Title: NDUFA4, Cytochrome c oxidase subunit NDUFA4 in Macaca fascicularis

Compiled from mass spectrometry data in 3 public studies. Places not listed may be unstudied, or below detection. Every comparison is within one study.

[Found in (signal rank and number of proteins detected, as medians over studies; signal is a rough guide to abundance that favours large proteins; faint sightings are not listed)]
- cerebral cortex | no. 510 of 5300 (1 study)
- spinal cord | no. 540 of 5200 (1 study)
- liver | no. 540 of 4300 (1 study)

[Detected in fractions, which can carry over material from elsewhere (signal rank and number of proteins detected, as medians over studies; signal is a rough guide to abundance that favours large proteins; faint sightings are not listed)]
- cerebral cortex, synaptosomes | no. 140 of 7900 (1 study)